## VLCAD knockout versus wild-type mouse heart lipids after a high-fat diet and fasting

VLCAD catalyses the first step of mitochondrial beta-oxidation of long-chain fatty acids, and a high-fat diet and fasting are known to worsen VLCAD deficiency in humans. Knockout mice and wild-type littermates were fed a high-fat diet for two weeks and then fasted for 24 hours before their hearts were collected. Heart lipids were measured by reversed-phase LC-MS in positive mode.

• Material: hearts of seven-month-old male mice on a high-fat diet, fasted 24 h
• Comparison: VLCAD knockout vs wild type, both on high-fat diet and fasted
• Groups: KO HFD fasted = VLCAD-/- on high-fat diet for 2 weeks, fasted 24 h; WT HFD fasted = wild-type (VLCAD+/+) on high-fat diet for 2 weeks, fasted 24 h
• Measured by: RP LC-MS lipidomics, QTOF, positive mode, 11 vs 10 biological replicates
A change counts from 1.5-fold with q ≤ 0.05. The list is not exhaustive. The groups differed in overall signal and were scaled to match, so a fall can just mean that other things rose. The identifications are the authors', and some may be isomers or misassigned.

Of 61 compounds tested, 4 were higher and 13 lower in “KO HFD fasted” than in “WT HFD fasted”.

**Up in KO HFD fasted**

| Metabolite | Fold change | Consistent replicates |
| --- | --- | --- |
| PE 18:0_18:2 | 1.7x | 10/11 |
| PC 16:1_16:0 | 1.6x | 10/11 |
| PC 16:1_18:2 | 1.6x | 10/11 |
| PE 18:1_18:2 | 1.6x | 11/11 |

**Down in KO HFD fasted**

| Name | Fold change | Consistent replicates |
| --- | --- | --- |
| CAR 14:1 | 3.3x | 11/11 |
| CL 76:12 | 2.9x | 11/11 |
| CAR 14:2 | 2.7x | 11/11 |
| PC 16:1_22:6 | 2.6x | 11/11 |
| PC 20:3_22:6 | 2.6x | 11/11 |
| LPC 22:6 | 2.4x | 11/11 |
| PC 18:2_22:6 | 2.3x | 11/11 |
| PC 16:0_24:6 | 2.3x | 11/11 |
| PC 18:2_22:5 | 2.2x | 11/11 |
| PC 16:0_22:5 | 2.1x | 11/11 |
| PC 18:1_22:6 | 2.1x | 11/11 |
| PC 22:5_22:6 | 2.1x | 11/11 |
| CAR 14:0 | 2x | 9/11 |

Many phosphatidylcholines carrying docosahexaenoic (22:6) or docosapentaenoic chains, along with lysophosphatidylcholine 22:6, are lower in knockout hearts. Two linoleate-containing phosphatidylethanolamines and some phosphatidylcholines, one with linoleate, are higher. C14 acylcarnitines and a polyunsaturated cardiolipin are also lower, pointing to altered mitochondrial fatty acid handling.